**MAU2 Cohesin loading complex subunit SCC4 homolog, Gallus gallus [A0A1D5P326]**

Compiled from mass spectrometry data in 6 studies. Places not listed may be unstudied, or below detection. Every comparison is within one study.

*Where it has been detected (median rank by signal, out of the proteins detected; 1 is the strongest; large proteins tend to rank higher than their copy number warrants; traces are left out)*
chondrogenic micromass culture | #2700 of 5900 (1 study)
midbrain | #3000 of 5800 (1 study)
liver | #3500 of 5300 (1 study)
bursa of Fabricius (Gallus gallus with Reticuloendotheliosis virus) | #3800 of 5600 (1 study)
DT40 cells | #4200 of 6100 (1 study)

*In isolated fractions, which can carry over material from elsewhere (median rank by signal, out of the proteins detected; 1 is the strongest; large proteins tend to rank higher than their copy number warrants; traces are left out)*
DT40 cells, chromatin | #1300 of 4200 (1 study)

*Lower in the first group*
day 15 vs day 1 of chondrogenic culture [chondrogenic micromass cultures from chicken embryonic limb bud chondroprogenitor cells]: 1.9x (n=3)